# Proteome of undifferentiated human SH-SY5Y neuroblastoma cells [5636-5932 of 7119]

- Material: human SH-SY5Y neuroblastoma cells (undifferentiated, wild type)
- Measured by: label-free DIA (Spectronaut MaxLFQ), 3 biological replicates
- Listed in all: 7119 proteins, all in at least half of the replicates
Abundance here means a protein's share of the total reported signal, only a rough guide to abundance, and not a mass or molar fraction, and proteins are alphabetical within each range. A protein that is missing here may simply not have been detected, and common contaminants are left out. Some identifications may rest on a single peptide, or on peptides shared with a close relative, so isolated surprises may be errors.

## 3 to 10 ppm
- ABCC4
- ABL1
- ACTR5
- AFTPH
- ALKBH7
- ALS2
- AMMECR1L
- ANKRD13A
- ANO8
- AP4S1
- APBA2
- APTX
- ARFGAP3
- ARHGAP5
- ARHGEF10
- ARHGEF28
- ARHGEF6
- ARID4A
- ARL14EP
- ARMCX2
- ASB3
- ASCL1
- ASXL2
- ATG13
- ATR
- ATRIP
- AUH
- AVEN
- B4GALT4
- BRCC3
- BRIP1
- BRPF1
- BSCL2
- BTD
- BUB1B
- C15orf40
- C19orf12
- CACNB3
- CAPN5
- CCDC102A
- CCDC117
- CD151
- CD248
- CD44
- CDH11
- CDK12
- CELSR3
- CENPU
- CEP120
- CERS1
- CHKB
- CLASRP
- CLMP
- CLN6
- COMMD4
- COQ8B
- CPT1C
- CRLF3
- CRYBG3
- CTIF
- CYREN
- D2HGDH
- DCLK2
- DCP1B
- DDX55
- DEPDC5
- DES
- DGLUCY
- DLG2
- DNAJB12
- DNAJB14
- DNAJB5
- DTWD1
- EAF1
- EEF2K
- EFNA5
- EFNB1
- EIF2AK4
- ELF2
- ELK1
- EMILIN1
- ERAP1
- ETNK1
- FADD
- FADS1
- FAHD2A
- FAM171A2
- FAM174A
- FAM210B
- FARS2
- FCGRT
- FHL2
- FIBP
- FOXO3
- FOXRED2
- FUT11
- GAREM1
- GCAT
- GEMIN2
- GFAP
- GK
- GMEB2
- GOLGA5
- GPC1
- GPN3
- GTPBP3
- GUCY1B1
- HDAC6
- HECTD4
- HPS3
- IDUA
- IFT57
- INPP5K
- INTS8
- IP6K1
- IRF6
- ISCA1
- ITGB1BP1
- JADE1
- JADE3
- KCT2
- KDM5B
- KIF13A
- KIF23
- KLHDC4
- KMT2D
- L3MBTL2
- LRIF1
- LRRC8C
- LYRM2
- LZTS1
- MAD2L2
- MADD
- MANBA
- MAPK9
- MBNL2
- MBOAT2
- MCAT
- MCC
- MIA2
- MICU2
- MIPEP
- MNT
- MON1B
- MRM2
- MRPL32
- MTHFR
- MTHFS
- MTMR14
- MYO19
- NAA30
- NAV2
- NCOA6
- NDRG1
- NDRG4
- NEK3
- NFATC4
- NGRN
- NKIRAS2
- NPRL3
- NT5E
- NTAQ1
- NUDT4B/NUDT4
- NUDT9
- OGDHL
- OSTM1
- PALM3
- PARD3
- PARVB
- PATZ1
- PAXIP1
- PBX3
- PDGFRB
- PDLIM2
- PDZD11
- PEX3
- PGPEP1
- PHC3
- PHETA1
- PHKA1
- PHYH
- PIBF1
- PIGBOS1
- PIK3R1
- PIP4P1
- PIP4P2
- PKD2
- PKP2
- PKP4
- PLEKHJ1
- PLPP3
- PM20D2
- PNMA1
- PNPLA2
- POLR2M
- POP4
- PPFIA3
- PRPH
- PRXL2B
- PTEN
- PTPMT1
- PTPRA
- PTRH1
- PUS7L
- QSOX1
- RAB33A
- RAD51C
- RALGPS2
- RANBP10
- RAP1GAP2
- RAP2A
- RAPGEF2
- RASAL2
- RASSF7
- REL
- RFK
- RFX3
- RGP1
- RMI1
- RNF113A
- RNF13
- RNF14
- ROGDI
- RPL37
- RPP14
- RPS6KA1
- RSPRY1
- RTN4IP1
- RUNDC3A
- SASS6
- SDHAF4
- SDR39U1
- SEMA3C
- SENP7
- SERPINI1
- SIRT5
- SLC17A5
- SLC25A44
- SLC25A46
- SLC38A1
- SMARCA2
- SMG6
- SP2
- SPA17
- SPARC
- SS18L1
- STEEP1
- SUPT20H
- SYN2
- SYNE1
- SYS1
- SYT11
- TADA2B
- TANGO6
- TAOK2
- TBP
- TCEAL5
- TDRD15
- TDRD7
- THG1L
- TLE4
- TMEM106B
- TMEM120A
- TMEM245
- TMEM50B
- TMEM87A
- TMF1
- TRAPPC6B
- TRAPPC8
- TRIM13
- TSC1
- TSC22D2
- TTF2
- TUSC2
- UBN2
- ULK3
- UQCC3
- UQCC4
- UQCRH
- USP3
- USP42
- USP46
- VANGL2
- VKORC1
- VPS13A
- WBP4
- WDR59
- WDR7
- WRAP53
- XPO6
- YJU2
- ZC3H8
- ZCCHC17
- ZGPAT
- ZNF143
- ZNF451
- ZNF532